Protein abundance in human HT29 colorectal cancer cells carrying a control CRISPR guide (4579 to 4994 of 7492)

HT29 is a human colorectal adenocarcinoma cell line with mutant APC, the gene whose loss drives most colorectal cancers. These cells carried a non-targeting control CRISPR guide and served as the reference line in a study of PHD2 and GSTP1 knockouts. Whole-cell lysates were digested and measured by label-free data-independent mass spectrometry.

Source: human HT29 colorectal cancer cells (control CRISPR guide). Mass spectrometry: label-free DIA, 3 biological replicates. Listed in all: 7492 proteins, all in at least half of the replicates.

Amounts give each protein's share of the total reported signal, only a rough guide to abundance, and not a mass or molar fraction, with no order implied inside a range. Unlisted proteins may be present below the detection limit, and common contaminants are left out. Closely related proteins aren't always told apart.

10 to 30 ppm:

| gene name | accession | protein |
| --- | --- | --- |
| ABCB8 | Q9NUT2 | Mitochondrial potassium channel ATP-binding subunit |
| ABRAXAS2 | Q15018 | BRISC complex subunit Abraxas 2 |
| ADGRE5 | P48960 | Adhesion G protein-coupled receptor E5 |
| AFDN | P55196 | Afadin |
| AHR | P35869 | Aryl hydrocarbon receptor |
| AKAP13 | Q12802 | A-kinase anchor protein 13 |
| ALS2 | Q96Q42 | Alsin |
| ARAP1 | Q96P48 | Arf-GAP with Rho-GAP domain, ANK repeat and PH domain-containing protein 1 |
| ARL5B | Q96KC2 | ADP-ribosylation factor-like protein 5B |
| ASB6 | Q9NWX5 | Ankyrin repeat and SOCS box protein 6 |
| ASF1A | Q9Y294 | Histone chaperone ASF1A |
| ATG12 | O94817 | Ubiquitin-like protein ATG12 |
| BCAR3 | O75815 | Breast cancer anti-estrogen resistance protein 3 |
| BDH2 | Q9BUT1 | Dehydrogenase/reductase SDR family member 6 |
| BPHL | Q86WA6 | Serine hydrolase BPHL |
| BUB1 | O43683 | Mitotic checkpoint serine/threonine-protein kinase BUB1 |
| CAAP1 | Q9H8G2 | Caspase activity and apoptosis inhibitor 1 |
| CD151 | P48509 | CD151 antigen |
| CD46 | P15529 | Membrane cofactor protein |
| CDC37L1 | Q7L3B6 | Hsp90 co-chaperone Cdc37-like 1 |
| CDKN1A | P38936 | Cyclin-dependent kinase inhibitor 1 |
| CENPX | A8MT69 | Centromere protein X |
| CHD1L | Q86WJ1 | Chromodomain-helicase-DNA-binding protein 1-like |
| CNOT8 | Q9UFF9 | CCR4-NOT transcription complex subunit 8 |
| COG8 | Q96MW5 | Conserved oligomeric Golgi complex subunit 8 |
| CREBBP | Q92793 | CREB-binding protein |
| CSNK1G3 | Q9Y6M4 | Casein kinase I isoform gamma-3 |
| DLG3 | Q92796 | Disks large homolog 3 |
| DSC2 | Q02487 | Desmocollin-2 |
| FAH | P16930 | Fumarylacetoacetase |
| FAHD2A | Q96GK7 | Oxaloacetate tautomerase FAHD2A, mitochondrial |
| FAM114A1 | Q8IWE2 | Protein NOXP20 |
| FAM20B | O75063 | Glycosaminoglycan xylosylkinase |
| FCHO2 | Q0JRZ9 | F-BAR domain only protein 2 |
| FLOT1 | O75955 | Flotillin-1 |
| GEMIN2 | O14893 | Gem-associated protein 2 |
| GFM2 | Q969S9 | Ribosome-releasing factor 2, mitochondrial |
| GINS1 | Q14691 | DNA replication complex GINS protein PSF1 |
| GPX4 | P36969 | Phospholipid hydroperoxide glutathione peroxidase GPX4 |
| HAGH | Q16775 | Hydroxyacylglutathione hydrolase, mitochondrial |
| HEATR5B | Q9P2D3 | HEAT repeat-containing protein 5B |
| HMG20A | Q9NP66 | High mobility group protein 20A |
| HMMR | O75330 | Hyaluronan mediated motility receptor |
| ICAM1 | P05362 | Intercellular adhesion molecule 1 |
| IFT27 | Q9BW83 | Intraflagellar transport protein 27 homolog |
| ING5 | Q8WYH8 | Inhibitor of growth protein 5 |
| INTS15 | Q96N11 | Integrator complex subunit 15 |
| IRF3 | Q14653 | Interferon regulatory factor 3 |
| KAT8 | Q9H7Z6 | Histone acetyltransferase KAT8 |
| KBTBD6 | Q86V97 | Kelch repeat and BTB domain-containing protein 6 |
| KIFC1 | Q9BW19 | Kinesin-like protein KIFC1 |
| KLHL9 | Q9P2J3 | Kelch-like protein 9 |
| LCMT1 | Q9UIC8 | Leucine carboxyl methyltransferase 1 |
| LRRFIP2 | Q9Y608 | Leucine-rich repeat flightless-interacting protein 2 |
| MAN2B1 | O00754 | Lysosomal alpha-mannosidase |
| MANEA | Q5SRI9 | Glycoprotein endo-alpha-1,2-mannosidase |
| MDM4 | O15151 | Protein Mdm4 |
| METTL2B | Q6P1Q9 | tRNA N(3)-cytidine methyltransferase METTL2B |
| MOB3A | Q96BX8 | MOB kinase activator 3A |
| MPC2 | O95563 | Mitochondrial pyruvate carrier 2 |
| MPHOSPH8 | Q99549 | M-phase phosphoprotein 8 |
| MRPL32 | Q9BYC8 | Large ribosomal subunit protein bL32m |
| MTF2 | Q9Y483 | Metal-response element-binding transcription factor 2 |
| NEK7 | Q8TDX7 | Serine/threonine-protein kinase Nek7 |
| NR2F1 | P10589 | COUP transcription factor 1 |
| NSD2 | O96028 | Histone-lysine N-methyltransferase NSD2 |
| PDE6D | O43924 | Retinal rod rhodopsin-sensitive cGMP 3',5'-cyclic phosphodiesterase subunit delta |
| PINX1 | Q96BK5 | PIN2/TERF1-interacting telomerase inhibitor 1 |
| PKP4 | Q99569 | Plakophilin-4 |
| PNKP | Q96T60 | Bifunctional polynucleotide phosphatase/kinase |
| POGLUT1 | Q8NBL1 | Protein O-glucosyltransferase 1 |
| POLL | Q9UGP5 | DNA polymerase lambda |
| POLR3D | P05423 | DNA-directed RNA polymerase III subunit RPC4 |
| PPP6R1 | Q9UPN7 | Serine/threonine-protein phosphatase 6 regulatory subunit 1 |
| PSMG4 | Q5JS54 | Proteasome assembly chaperone 4 |
| RNF149 | Q8NC42 | E3 ubiquitin-protein ligase RNF149 |
| RNF220 | Q5VTB9 | E3 ubiquitin-protein ligase RNF220 |
| SEC14L2 | O76054 | SEC14-like protein 2 |
| SORL1 | Q92673 | Sortilin-related receptor |
| SPA17 | Q15506 | Sperm surface protein Sp17 |
| STING1 | Q86WV6 | Stimulator of interferon genes protein |
| STK38 | Q15208 | Serine/threonine-protein kinase 38 |
| SUDS3 | Q9H7L9 | Sin3 histone deacetylase corepressor complex component SDS3 |
| TAF9 | Q16594 | Transcription initiation factor TFIID subunit 9 |
| TAOK2 | Q9UL54 | Serine/threonine-protein kinase TAO2 |
| TBC1D10A | Q9BXI6 | TBC1 domain family member 10A |
| TBPL1 | P62380 | TATA box-binding protein-like 1 |
| TFDP1 | Q14186 | Transcription factor Dp-1 |
| THAP4 | Q8WY91 | Peroxynitrite isomerase THAP4 |
| TOR1A | O14656 | Torsin-1A |
| TPRG1L | Q5T0D9 | Tumor protein p63-regulated gene 1-like protein |
| UBAC2 | Q8NBM4 | Ubiquitin-associated domain-containing protein 2 |
| UBASH3B | Q8TF42 | Ubiquitin-associated and SH3 domain-containing protein B |
| UQCC1 | Q9NVA1 | Ubiquinol-cytochrome c reductase complex assembly factor 1 |
| USP48 | Q86UV5 | Ubiquitin carboxyl-terminal hydrolase 48 |
| WASHC4 | Q2M389 | WASH complex subunit 4 |
| ZC3HC1 | Q86WB0 | Zinc finger C3HC-type protein 1 |

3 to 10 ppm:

| gene name | protein id | protein |
| --- | --- | --- |
| ACAD8 | Q9UKU7 | Isobutyryl-CoA dehydrogenase, mitochondrial |
| ACBD6 | Q9BR61 | Acyl-CoA-binding domain-containing protein 6 |
| ACSL1 | P33121 | Long-chain-fatty-acid--CoA ligase 1 |
| ACSS2 | Q9NR19 | Acetyl-coenzyme A synthetase, cytoplasmic |
| AKAP9 | Q99996 | A-kinase anchor protein 9 |
| AKT2 | P31751 | RAC-beta serine/threonine-protein kinase |
| AMBRA1 | Q9C0C7 | Activating molecule in BECN1-regulated autophagy protein 1 |
| ANKH | Q9HCJ1 | Mineralization regulator ANKH |
| ANKS1A | Q92625 | Ankyrin repeat and SAM domain-containing protein 1A |
| ANO1 | Q5XXA6 | Anoctamin-1 |
| AP1S1 | P61966 | AP-1 complex subunit sigma-1A |
| APOOL | Q6UXV4 | MICOS complex subunit MIC27 |
| APP | P05067 | Amyloid-beta precursor protein |
| ARAF | P10398 | Serine/threonine-protein kinase A-Raf |
| ARFGAP3 | Q9NP61 | ADP-ribosylation factor GTPase-activating protein 3 |
| ARHGEF12 | Q9NZN5 | Rho guanine nucleotide exchange factor 12 |
| ARIH2 | O95376 | E3 ubiquitin-protein ligase ARIH2 |
| ARMC8 | Q8IUR7 | Armadillo repeat-containing protein 8 |
| ARMH3 | Q5T2E6 | Armadillo-like helical domain-containing protein 3 |
| ARRB1 | P49407 | Beta-arrestin-1 |
| ATG101 | Q9BSB4 | Autophagy-related protein 101 |
| ATP2B4 | P23634 | Plasma membrane calcium-transporting ATPase 4 |
| AXL | P30530 | Tyrosine-protein kinase receptor UFO |
| BBLN | Q9BUW7 | Bublin coiled-coil protein |
| BCL2L13 | Q9BXK5 | Bcl-2-like protein 13 |
| BLOC1S3 | Q6QNY0 | Biogenesis of lysosome-related organelles complex 1 subunit 3 |
| BLOC1S6 | Q9UL45 | Biogenesis of lysosome-related organelles complex 1 subunit 6 |
| BNIP2 | Q12982 | BCL2/adenovirus E1B 19 kDa protein-interacting protein 2 |
| BTBD2 | Q9BX70 | BTB/POZ domain-containing protein 2 |
| C17orf75 | Q9HAS0 | Protein Njmu-R1 |
| CADM4 | Q8NFZ8 | Cell adhesion molecule 4 |
| CAPN7 | Q9Y6W3 | Calpain-7 |
| CARD19 | Q96LW7 | Caspase recruitment domain-containing protein 19 |
| CARNMT1 | Q8N4J0 | Carnosine N-methyltransferase |
| CASP2 | P42575 | Caspase-2 |
| CBLC | Q9ULV8 | E3 ubiquitin-protein ligase CBL-C |
| CBX4 | O00257 | E3 SUMO-protein ligase CBX4 |
| CCDC174 | Q6PII3 | Coiled-coil domain-containing protein 174 |
| CDK8 | P49336 | Cyclin-dependent kinase 8 |
| CDS2 | O95674 | Phosphatidate cytidylyltransferase 2 |
| CEP128 | Q6ZU80 | Centrosomal protein of 128 kDa |
| CEP350 | Q5VT06 | Centrosome-associated protein 350 |
| CFAP97 | Q9P2B7 | Cilia- and flagella-associated protein 97 |
| CHCHD6 | Q9BRQ6 | MICOS complex subunit MIC25 |
| CHD7 | Q9P2D1 | Chromodomain-helicase-DNA-binding protein 7 |
| CLASP2 | O75122 | CLIP-associating protein 2 |
| CMTR2 | Q8IYT2 | Cap-specific mRNA (nucleoside-2'-O-)-methyltransferase 2 |
| CNOT11 | Q9UKZ1 | CCR4-NOT transcription complex subunit 11 |
| COQ5 | Q5HYK3 | 2-methoxy-6-polyprenyl-1,4-benzoquinol methylase, mitochondrial |
| COQ7 | Q99807 | NADPH-dependent 3-demethoxyubiquinone 3-hydroxylase, mitochondrial |
| CRELD2 | Q6UXH1 | Protein disulfide isomerase CRELD2 |
| CXorf38 | Q8TB03 | Uncharacterized protein CXorf38 |
| CYP24A1 | Q07973 | 1,25-dihydroxyvitamin D(3) 24-hydroxylase, mitochondrial |
| CYP4F11 | Q9HBI6 | Cytochrome P450 4F11 |
| DCAF11 | Q8TEB1 | DDB1- and CUL4-associated factor 11 |
| DCAKD | Q8WVC6 | Dephospho-CoA kinase domain-containing protein |
| DCTN5 | Q9BTE1 | Dynactin subunit 5 |
| DCTN6 | O00399 | Dynactin subunit 6 |
| DDR1 | Q08345 | Epithelial discoidin domain-containing receptor 1 |
| DDX11 | Q96FC9 | ATP-dependent DNA helicase DDX11 |
| DDX59 | Q5T1V6 | Probable ATP-dependent RNA helicase DDX59 |
| DEF6 | Q9H4E7 | Differentially expressed in FDCP 6 homolog |
| DERA | Q9Y315 | Deoxyribose-phosphate aldolase |
| DHRS3 | O75911 | Short-chain dehydrogenase/reductase 3 |
| DPY19L1 | Q2PZI1 | Protein C-mannosyl-transferase DPY19L1 |
| DVL2 | O14641 | Segment polarity protein dishevelled homolog DVL-2 |
| EEF1AKMT4-ECE2 | P0DPD8 | EEF1AKMT4-ECE2 readthrough transcript protein |
| EFR3A | Q14156 | Protein EFR3 homolog A |
| EIF4ENIF1 | Q9NRA8 | Eukaryotic translation initiation factor 4E transporter |
| ELMO2 | Q96JJ3 | Engulfment and cell motility protein 2 |
| EOGT | Q5NDL2 | EGF domain-specific O-linked N-acetylglucosamine transferase |
| EPC2 | Q52LR7 | Enhancer of polycomb homolog 2 |
| ERAP1 | Q9NZ08 | Endoplasmic reticulum aminopeptidase 1 |
| ERC1 | Q8IUD2 | ELKS/Rab6-interacting/CAST family member 1 |
| ERF | P50548 | ETS domain-containing transcription factor ERF |
| ESCO2 | Q56NI9 | N-acetyltransferase ESCO2 |
| EXOG | Q9Y2C4 | Nuclease EXOG, mitochondrial |
| F2RL1 | P55085 | Proteinase-activated receptor 2 |
| FAIM | Q9NVQ4 | Fas apoptotic inhibitory molecule 1 |
| FAM53C | Q9NYF3 | Protein FAM53C |
| FASTKD5 | Q7L8L6 | FAST kinase domain-containing protein 5, mitochondrial |
| FBXO11 | Q86XK2 | F-box only protein 11 |
| FBXW11 | Q9UKB1 | F-box/WD repeat-containing protein 11 |
| FHOD1 | Q9Y613 | FH1/FH2 domain-containing protein 1 |
| FKBP14 | Q9NWM8 | Peptidyl-prolyl cis-trans isomerase FKBP14 |
| FKRP | Q9H9S5 | Ribitol 5-phosphate transferase FKRP |
| FMC1 | Q96HJ9 | Protein FMC1 homolog |
| FN3K | Q9H479 | Fructosamine-3-kinase |
| FNBP1 | Q96RU3 | Formin-binding protein 1 |
| FNDC3B | Q53EP0 | Fibronectin type III domain-containing protein 3B |
| FOXO3 | O43524 | Forkhead box protein O3 |
| GALNS | P34059 | N-acetylgalactosamine-6-sulfatase |
| GIT2 | Q14161 | ARF GTPase-activating protein GIT2 |
| GMPR | P36959 | GMP reductase 1 |
| GOLGA7 | Q7Z5G4 | Golgin subfamily A member 7 |
| GPN3 | Q9UHW5 | GPN-loop GTPase 3 |
| GPRC5C | Q9NQ84 | G-protein coupled receptor family C group 5 member C |
| GSDME | O60443 | Gasdermin-E |
| GUK1 | Q16774 | Guanylate kinase |
| HABP4 | Q5JVS0 | Intracellular hyaluronan-binding protein 4 |
| HACL1 | Q9UJ83 | 2-hydroxyacyl-CoA lyase 1 |
| HAUS4 | Q9H6D7 | HAUS augmin-like complex subunit 4 |
| HAUS5 | O94927 | HAUS augmin-like complex subunit 5 |
| HEATR6 | Q6AI08 | HEAT repeat-containing protein 6 |
| HLCS | P50747 | Biotin--protein ligase |
| HS2ST1 | Q7LGA3 | Heparan sulfate 2-O-sulfotransferase 1 |
| HSBP1 | O75506 | Heat shock factor-binding protein 1 |
| IFI35 | P80217 | Interferon-induced 35 kDa protein |
| IFT22 | Q9H7X7 | Intraflagellar transport protein 22 homolog |
| ING3 | Q9NXR8 | Inhibitor of growth protein 3 |
| INPP1 | P49441 | Inositol polyphosphate 1-phosphatase |
| INPP5F | Q9Y2H2 | Phosphatidylinositide phosphatase SAC2 |
| INTS10 | Q9NVR2 | Integrator complex subunit 10 |
| IQSEC1 | Q6DN90 | IQ motif and SEC7 domain-containing protein 1 |
| IQSEC2 | Q5JU85 | IQ motif and SEC7 domain-containing protein 2 |
| ITM2C | Q9NQX7 | Integral membrane protein 2C |
| ITPKA | P23677 | Inositol-trisphosphate 3-kinase A |
| ITPKC | Q96DU7 | Inositol-trisphosphate 3-kinase C |
| JCAD | Q9P266 | Junctional cadherin 5-associated protein |
| KAT14 | Q9H8E8 | Cysteine-rich protein 2-binding protein |
| KDSR | Q06136 | 3-ketodihydrosphingosine reductase |
| KIAA0930 | Q6ICG6 | Uncharacterized protein KIAA0930 |
| KIF3A | Q9Y496 | Kinesin-like protein KIF3A |
| KIF3B | O15066 | Kinesin-like protein KIF3B |
| KLC4 | Q9NSK0 | Kinesin light chain 4 |
| KLF3 | P57682 | Krueppel-like factor 3 |
| KMT2A | Q03164 | Histone-lysine N-methyltransferase 2A |
| LAMB3 | Q13751 | Laminin subunit beta-3 |
| LDAF1 | Q96B96 | Lipid droplet assembly factor 1 |
| LENG8 | Q96PV6 | Leukocyte receptor cluster member 8 |
| LIG4 | P49917 | DNA ligase 4 |
| LPCAT2 | Q7L5N7 | Lysophosphatidylcholine acyltransferase 2 |
| LPCAT3 | Q6P1A2 | Lysophospholipid acyltransferase 5 |
| LPP | Q93052 | Lipoma-preferred partner |
| LRRC1 | Q9BTT6 | Leucine-rich repeat-containing protein 1 |
| LRRC42 | Q9Y546 | Leucine-rich repeat-containing protein 42 |
| LTBR | P36941 | Tumor necrosis factor receptor superfamily member 3 |
| LYRM4 | Q9HD34 | LYR motif-containing protein 4 |
| LYSMD2 | Q8IV50 | LysM and putative peptidoglycan-binding domain-containing protein 2 |
| MAN2B2 | Q9Y2E5 | Epididymis-specific alpha-mannosidase |
| MAP1B | P46821 | Microtubule-associated protein 1B |
| MAP3K20 | Q9NYL2 | Mitogen-activated protein kinase kinase kinase 20 |
| MAP7D3 | Q8IWC1 | MAP7 domain-containing protein 3 |
| MAZ | P56270 | Myc-associated zinc finger protein |
| MCCC1 | Q96RQ3 | Methylcrotonoyl-CoA carboxylase subunit alpha, mitochondrial |
| MED25 | Q71SY5 | Mediator of RNA polymerase II transcription subunit 25 |
| METTL1 | Q9UBP6 | tRNA (guanine-N(7)-)-methyltransferase |
| MFSD10 | Q14728 | Major facilitator superfamily domain-containing protein 10 |
| MICA | Q29983 | MHC class I polypeptide-related sequence A |
| MICB | Q29980 | MHC class I polypeptide-related sequence B |
| MIS18A | Q9NYP9 | Protein Mis18-alpha |
| MMP15 | P51511 | Matrix metalloproteinase-15 |
| MND1 | Q9BWT6 | Meiotic nuclear division protein 1 homolog |
| MON2 | Q7Z3U7 | Protein MON2 homolog |
| MOSPD1 | Q9UJG1 | Motile sperm domain-containing protein 1 |
| MSANTD2 | Q6P1R3 | Myb/SANT-like DNA-binding domain-containing protein 2 |
| MT-CO1 | P00395 | Cytochrome c oxidase subunit 1 |
| MT-ND4 | P03905 | NADH-ubiquinone oxidoreductase chain 4 |
| MTMR1 | Q13613 | Phosphatidylinositol-3-phosphate phosphatase MTMR1 |
| MTMR2 | Q13614 | Phosphatidylinositol-3,5-bisphosphate 3-phosphatase MTMR2 |
| MTRES1 | Q9P0P8 | Mitochondrial transcription rescue factor 1 |
| MTRR | Q9UBK8 | Methionine synthase reductase |
| MYC | P01106 | Myc proto-oncogene protein |
| MYO5B | Q9ULV0 | Unconventional myosin-Vb |
| NAA30 | Q147X3 | N-alpha-acetyltransferase 30 |
| NDUFA3 | O95167 | NADH dehydrogenase [ubiquinone] 1 alpha subcomplex subunit 3 |
| NECTIN3 | Q9NQS3 | Nectin-3 |
| NFATC1 | O95644 | Nuclear factor of activated T-cells, cytoplasmic 1 |
| NFATC2IP | Q8NCF5 | NFATC2-interacting protein |
| NFKBIB | Q15653 | NF-kappa-B inhibitor beta |
| NLRX1 | Q86UT6 | NLR family member X1 |
| NMT2 | O60551 | Glycylpeptide N-tetradecanoyltransferase 2 |
| NOPCHAP1 | Q8N5I9 | NOP protein chaperone 1 |
| NSL1 | Q96IY1 | Kinetochore-associated protein NSL1 homolog |
| NSMCE3 | Q96MG7 | Non-structural maintenance of chromosomes element 3 homolog |
| NSRP1 | Q9H0G5 | Nuclear speckle splicing regulatory protein 1 |
| OARD1 | Q9Y530 | ADP-ribose glycohydrolase OARD1 |
| ODC1 | P11926 | Ornithine decarboxylase |
| ODR4 | Q5SWX8 | Protein odr-4 homolog |
| OPA3 | Q9H6K4 | Optic atrophy 3 protein |
| OSGEP | Q9NPF4 | tRNA N6-adenosine threonylcarbamoyltransferase |
| OTUB2 | Q96DC9 | Ubiquitin thioesterase OTUB2 |
| OTUD4 | Q01804 | OTU domain-containing protein 4 |
| OVCA2 | Q8WZ82 | Esterase OVCA2 |
| OXNAD1 | Q96HP4 | Oxidoreductase NAD-binding domain-containing protein 1 |
| OXSM | Q9NWU1 | 3-oxoacyl-[acyl-carrier-protein] synthase, mitochondrial |
| PATL1 | Q86TB9 | Protein PAT1 homolog 1 |
| PCCB | P05166 | Propionyl-CoA carboxylase beta chain, mitochondrial |
| PDLIM2 | Q96JY6 | PDZ and LIM domain protein 2 |
| PDZD8 | Q8NEN9 | PDZ domain-containing protein 8 |
| PHF3 | Q92576 | PHD finger protein 3 |
| PIGG | Q5H8A4 | GPI ethanolamine phosphate transferase 2, catalytic subunit |
| PLCD1 | P51178 | 1-phosphatidylinositol 4,5-bisphosphate phosphodiesterase delta-1 |
| PLCG1 | P19174 | 1-phosphatidylinositol 4,5-bisphosphate phosphodiesterase gamma-1 |
| PLCG2 | P16885 | 1-phosphatidylinositol 4,5-bisphosphate phosphodiesterase gamma-2 |
| PLEKHA5 | Q9HAU0 | Pleckstrin homology domain-containing family A member 5 |
| PLEKHF1 | Q96S99 | Pleckstrin homology domain-containing family F member 1 |
| PLEKHG3 | A1L390 | Pleckstrin homology domain-containing family G member 3 |
| PMVK | Q15126 | Phosphomevalonate kinase |
| POLG2 | Q9UHN1 | DNA polymerase subunit gamma-2 |
| POLR3E | Q9NVU0 | DNA-directed RNA polymerase III subunit RPC5 |
| POP5 | Q969H6 | Ribonuclease P/MRP protein subunit POP5 |
| PPM1H | Q9ULR3 | Protein phosphatase 1H |
| PPP1R12C | Q9BZL4 | Protein phosphatase 1 regulatory subunit 12C |
| PRELID1 | Q9Y255 | PRELI domain-containing protein 1, mitochondrial |
| PREPL | Q4J6C6 | Prolyl endopeptidase-like |
| PRKAA2 | P54646 | 5'-AMP-activated protein kinase catalytic subunit alpha-2 |
| PRPF39 | Q86UA1 | Pre-mRNA-processing factor 39 |
| PRRX2 | Q99811 | Paired mesoderm homeobox protein 2 |
| PRXL2B | Q8TBF2 | Prostamide/prostaglandin F synthase |
| PTRH1 | Q86Y79 | Peptidyl-tRNA hydrolase |
| PYGM | P11217 | Glycogen phosphorylase, muscle form |
| R3HCC1 | Q9Y3T6 | R3H and coiled-coil domain-containing protein 1 |
| RAB31 | Q13636 | Ras-related protein Rab-31 |
| RAB8B | Q92930 | Ras-related protein Rab-8B |
| RABL3 | Q5HYI8 | Rab-like protein 3 |
| RAD1 | O60671 | Cell cycle checkpoint protein RAD1 |
| RAI1 | Q7Z5J4 | Retinoic acid-induced protein 1 |
| RALB | P11234 | Ras-related protein Ral-B |
| RAPH1 | Q70E73 | Ras-associated and pleckstrin homology domains-containing protein 1 |
| RASSF5 | Q8WWW0 | Ras association domain-containing protein 5 |
| RBBP6 | Q7Z6E9 | E3 ubiquitin-protein ligase RBBP6 |
| RBL1 | P28749 | Retinoblastoma-like protein 1 |
| RBM4B | Q9BQ04 | RNA-binding protein 4B |
| RBPMS2 | Q6ZRY4 | RNA-binding protein with multiple splicing 2 |
| RCOR3 | Q9P2K3 | REST corepressor 3 |
| RERE | Q9P2R6 | Arginine-glutamic acid dipeptide repeats protein |
| RIMOC1 | A6NDU8 | RAB7A-interacting MON1-CCZ1 complex subunit 1 |
| RINT1 | Q6NUQ1 | RAD50-interacting protein 1 |
| RIPOR1 | Q6ZS17 | Rho family-interacting cell polarization regulator 1 |
| RP2 | O75695 | Protein XRP2 |
| RPAP1 | Q9BWH6 | RNA polymerase II-associated protein 1 |
| RRAGC | Q9HB90 | Ras-related GTP-binding protein C |
| RREB1 | Q92766 | Ras-responsive element-binding protein 1 |
| RRP8 | O43159 | Ribosomal RNA-processing protein 8 |
| RSF1 | Q96T23 | Remodeling and spacing factor 1 |
| SAP130 | Q9H0E3 | Histone deacetylase complex subunit SAP130 |
| SAPCD2 | Q86UD0 | Suppressor APC domain-containing protein 2 |
| SCFD2 | Q8WU76 | Sec1 family domain-containing protein 2 |
| SDHC | Q99643 | Succinate dehydrogenase cytochrome b560 subunit, mitochondrial |
| SEC11C | Q9BY50 | Signal peptidase complex catalytic subunit SEC11C |
| SEMA4B | Q9NPR2 | Semaphorin-4B |
| SEPTIN5 | Q99719 | Septin-5 |
| SINHCAF | Q9NP50 | SIN3-HDAC complex-associated factor |
| SKA3 | Q8IX90 | Spindle and kinetochore-associated protein 3 |
| SKIC3 | Q6PGP7 | Superkiller complex protein 3 |
| SLBP | Q14493 | Histone RNA hairpin-binding protein |
| SLC17A5 | Q9NRA2 | Sialin |
| SLC20A1 | Q8WUM9 | Sodium-dependent phosphate transporter 1 |
| SLC30A1 | Q9Y6M5 | Proton-coupled zinc antiporter SLC30A1 |
| SLC35F2 | Q8IXU6 | Solute carrier family 35 member F2 |
| SLC39A11 | Q8N1S5 | Zinc transporter ZIP11 |
| SLC44A2 | Q8IWA5 | Choline transporter-like protein 2 |
| SLC7A2 | P52569 | Cationic amino acid transporter 2 |
| SLMAP | Q14BN4 | Sarcolemmal membrane-associated protein |
| SMAD5 | Q99717 | Mothers against decapentaplegic homolog 5 |
| SMG6 | Q86US8 | Telomerase-binding protein EST1A |
| SMYD3 | Q9H7B4 | Histone-lysine N-methyltransferase SMYD3 |
| SNX11 | Q9Y5W9 | Sorting nexin-11 |
| SPAG1 | Q07617 | Sperm-associated antigen 1 |
| SPINDOC | Q9BUA3 | Spindlin interactor and repressor of chromatin-binding protein |
| STAU2 | Q9NUL3 | Double-stranded RNA-binding protein Staufen homolog 2 |
| STK4 | Q13043 | Serine/threonine-protein kinase 4 |
| SULT1A3/SULT1A4 | P0DMM9 | Sulfotransferase 1A3 |
| SUOX | P51687 | Sulfite oxidase, mitochondrial |
| SYF2 | O95926 | Pre-mRNA-splicing factor SYF2 |
| SYNJ1 | O43426 | Synaptojanin-1 |
| TAF10 | Q12962 | Transcription initiation factor TFIID subunit 10 |
| TAF12 | Q16514 | Transcription initiation factor TFIID subunit 12 |
| TAF6 | P49848 | Transcription initiation factor TFIID subunit 6 |
| TANC2 | Q9HCD6 | Protein TANC2 |
| TANK | Q92844 | TRAF family member-associated NF-kappa-B activator |
| TARBP2 | Q15633 | RISC-loading complex subunit TARBP2 |
| TASOR | Q9UK61 | Protein TASOR |
| TBC1D10B | Q4KMP7 | TBC1 domain family member 10B |
| TBC1D2 | Q9BYX2 | TBC1 domain family member 2A |
| TEX30 | Q5JUR7 | Testis-expressed protein 30 |
| TIFA | Q96CG3 | TRAF-interacting protein with FHA domain-containing protein A |
| TMBIM1 | Q969X1 | Protein lifeguard 3 |
| TMEM106B | Q9NUM4 | Transmembrane protein 106B |
| TMEM115 | Q12893 | Transmembrane protein 115 |
| TMEM177 | Q53S58 | Transmembrane protein 177 |
| TMEM209 | Q96SK2 | Transmembrane protein 209 |
| TMEM41B | Q5BJD5 | Transmembrane protein 41B |
| TMEM87A | Q8NBN3 | Transmembrane protein 87A |
| TNFAIP2 | Q03169 | Tumor necrosis factor alpha-induced protein 2 |
| TNS3 | Q68CZ2 | Tensin-3 |
| TOPORS | Q9NS56 | E3 ubiquitin-protein ligase Topors |
| TP53I3 | Q53FA7 | Quinone oxidoreductase PIG3 |
| TPGS1 | Q6ZTW0 | Tubulin polyglutamylase complex subunit 1 |
| TRAM1 | Q15629 | Translocating chain-associated membrane protein 1 |
| TRAPPC10 | P48553 | Trafficking protein particle complex subunit 10 |
| TRIM4 | Q9C037 | E3 ubiquitin-protein ligase TRIM4 |
| TRMT2A | Q8IZ69 | tRNA (uracil-5-)-methyltransferase homolog A |
| TSC22D1 | Q15714 | TSC22 domain family protein 1 |
| TSEN15 | Q8WW01 | tRNA-splicing endonuclease subunit Sen15 |
| TTC17 | Q96AE7 | Tetratricopeptide repeat protein 17 |
| TUBAL3 | A6NHL2 | Tubulin alpha chain-like 3 |
| TUBE1 | Q9UJT0 | Tubulin epsilon chain |
| TUBGCP4 | Q9UGJ1 | Gamma-tubulin complex component 4 |
| TUSC2 | O75896 | Tumor suppressor candidate 2 |
| UBXN4 | Q92575 | UBX domain-containing protein 4 |
| VARS2 | Q5ST30 | Valine--tRNA ligase, mitochondrial |
| VIPAS39 | Q9H9C1 | Spermatogenesis-defective protein 39 homolog |
| VPS26B | Q4G0F5 | Vacuolar protein sorting-associated protein 26B |
| VPS26C | O14972 | Vacuolar protein sorting-associated protein 26C |
| WASH3P/WASH2P | C4AMC7 | Putative WAS protein family homolog 3 |
| XPO6 | Q96QU8 | Exportin-6 |
| YTHDC2 | Q9H6S0 | 3'-5' RNA helicase YTHDC2 |
| ZCRB1 | Q8TBF4 | Zinc finger CCHC-type and RNA-binding motif-containing protein 1 |
| ZFAND5 | O76080 | AN1-type zinc finger protein 5 |
| ZMIZ2 | Q8NF64 | Zinc finger MIZ domain-containing protein 2 |
| ZNF281 | Q9Y2X9 | Zinc finger protein 281 |
| ZNF544 | Q6NX49 | Zinc finger protein 544 |
| ZNF618 | Q5T7W0 | Zinc finger protein 618 |
| ZNF629 | Q9UEG4 | Zinc finger protein 629 |
| ZNF787 | Q6DD87 | Zinc finger protein 787 |
| ZNF845 | Q96IR2 | Zinc finger protein 845 |
| ZNHIT2 | Q9UHR6 | Zinc finger HIT domain-containing protein 2 |